Septin-7 (I79_014218) in Cricetulus griseus

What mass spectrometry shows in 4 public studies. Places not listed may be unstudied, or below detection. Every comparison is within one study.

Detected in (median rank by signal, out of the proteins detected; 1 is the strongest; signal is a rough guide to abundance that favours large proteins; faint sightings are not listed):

CHO-K1 cells; no. 670 of 4400 (3 studies, 380 to 760)
CHO-K1GS cells; no. 1000 of 4700 (1 study)

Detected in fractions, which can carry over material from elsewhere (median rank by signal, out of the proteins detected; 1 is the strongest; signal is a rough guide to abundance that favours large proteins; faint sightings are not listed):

CHO cells, subcellular fractions pooled; no. 220 of 4600 (1 study)